## LOC106606371 – EGF-like domain-containing protein in Salmo salar [A0A1S3S0Q1]

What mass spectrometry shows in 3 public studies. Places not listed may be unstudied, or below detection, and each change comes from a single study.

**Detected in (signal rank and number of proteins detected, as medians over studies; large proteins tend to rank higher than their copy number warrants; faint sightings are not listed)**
blood serum	no. 27 of 440 (1 study)
blood plasma	no. 39 of 370 (1 study)
pituitary gland	no. 990 of 9400 (1 study)
telencephalon	no. 2400 of 9700 (1 study)
optic tectum	no. 3300 of 9400 (1 study)
cerebellum	no. 3600 of 9300 (1 study)
medulla oblongata	no. 3600 of 9100 (1 study)